**CARS1 (Cysteinyl-tRNA synthetase), Bos taurus [A4FUC8]**

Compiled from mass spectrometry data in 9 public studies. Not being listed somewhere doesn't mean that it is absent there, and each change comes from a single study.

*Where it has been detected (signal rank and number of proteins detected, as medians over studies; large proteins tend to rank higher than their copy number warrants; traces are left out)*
- blastocyst	#410 of 2200 (2 studies, 260 to 560)
- arcuate nucleus	#780 of 4300 (1 study)
- submandibular gland	#760 of 3100 (1 study)
- 8-12 cell embryo	#600 of 1600 (1 study)
- granulosa cells	#1100 of 4100 (1 study)
- 4-6 cell embryo	#780 of 1600 (1 study)
- endometrial epithelial cells	#860 of 1700 (1 study)
- rumen epithelium	#1300 of 3000 (1 study)
- kidney	#1800 of 5200 (1 study)

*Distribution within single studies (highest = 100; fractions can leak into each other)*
- blastocyst 100, 8-12 cell embryo 36, 4-6 cell embryo 26

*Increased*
- blastocyst vs 8-12 cell stage [pools of 4 in vivo-developed embryos from Holstein donor cows]: 7.4× (n=4)